## Kif3b – Kinesin-like protein in Rattus norvegicus [D3ZI07]

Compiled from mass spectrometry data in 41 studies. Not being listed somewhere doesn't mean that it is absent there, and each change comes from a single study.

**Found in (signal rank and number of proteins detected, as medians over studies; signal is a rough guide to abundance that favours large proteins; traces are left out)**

spermatids	no. 410 of 4200 (1 study)
spermatocytes	no. 430 of 4300 (1 study)
INS-1 cells	no. 710 of 5000 (1 study)
bone marrow mesenchymal stromal cells	no. 1100 of 7300 (1 study)
nucleus accumbens	no. 980 of 5900 (2 studies, 560 to 1400)
cortical neurons	no. 960 of 3300 (2 studies, 830 to 1100)
neurointermediate lobe of pituitary	no. 1600 of 7400 (2 studies, 1600 to 1700)
testis	no. 1300 of 4400 (2 studies, 1200 to 1500)
visual cortex	no. 1000 of 1900 (1 study)
urine	no. 990 of 1900 (1 study)
hippocampus	no. 1600 of 4800 (7 studies, 970 to 2400)
Sertoli cells	no. 1600 of 4400 (1 study)
medial prefrontal cortex	no. 1700 of 4500 (1 study)
left ventricle	no. 1900 of 5400 (1 study)
left atrium	no. 2000 of 5600 (1 study)
right atrium	no. 2100 of 5700 (1 study)
right ventricle	no. 2100 of 5300 (1 study)
frontal cortex	no. 2200 of 5800 (2 studies, 2000 to 2400)
medial amygdala	no. 2000 of 4500 (1 study)
R28 cells	no. 1900 of 4200 (1 study)
cerebellar white matter	no. 2100 of 4900 (1 study)
INS-1E cells	no. 3100 of 10000 (1 study)
spinal cord	no. 2900 of 6700 (2 studies, 2400 to 3400)
cerebellum molecular layer	no. 2700 of 5100 (1 study)
PC12 cells	no. 2400 of 3900 (1 study)
cultured neuronal cells	no. 3000 of 6300 (1 study)
kidney	no. 3600 of 7300 (3 studies, 3500 to 4600)
brain	no. 2600 of 3900 (3 studies, 1800 to 3200)
heart	no. 3500 of 6500 (2 studies, 3500 to 3600)
cerebral cortex	no. 2700 of 3900 (1 study)
NR8383 cells	no. 3500 of 6000 (1 study)
lung	no. 3200 of 5100 (1 study)
trigeminal ganglion	no. 3100 of 4800 (1 study)
kidney tubules	no. 4000 of 5900 (1 study)
heart primordium	no. 4700 of 7200 (1 study)

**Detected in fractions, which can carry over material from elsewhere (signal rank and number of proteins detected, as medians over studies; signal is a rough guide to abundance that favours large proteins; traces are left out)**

INS-1E cells, cytoplasm	no. 1500 of 6800 (1 study)

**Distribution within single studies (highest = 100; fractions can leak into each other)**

testis 100, skeletal muscle 38, lung 21, kidney 18
fractions of INS-1E cells: cytoplasm 100, whole 31, nucleus 7, membranes 4

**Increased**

7-day myotubes vs undifferentiated myoblasts, in membrane-enriched fraction of rat L6 myoblast cell line differentiated into myotubes: 1.6-fold (n=3)

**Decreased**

angiotumoroid (tumor cells plus microvascular fragments) vs tumor cell spheroid, in angiotumoroids of primary rat breast tumor cells co-cultured with adipose-derived microvascular fragments in low-attachment culture vs spheroids of primary rat breast tumor cells grown in low-attachment culture: 1.8-fold (n=4)

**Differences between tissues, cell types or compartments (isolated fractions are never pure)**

cytoplasm vs total lysate, in Rattus norvegicus INS-1E cells: 2.4-fold higher (n=3)
membrane fraction vs total lysate, in Rattus norvegicus INS-1E cells: 8.5-fold lower (n=3)
nucleus vs total lysate, in Rattus norvegicus INS-1E cells: 4.9-fold lower (n=3)
testis vs kidney, in Rattus norvegicus: 5.6-fold higher (n=4)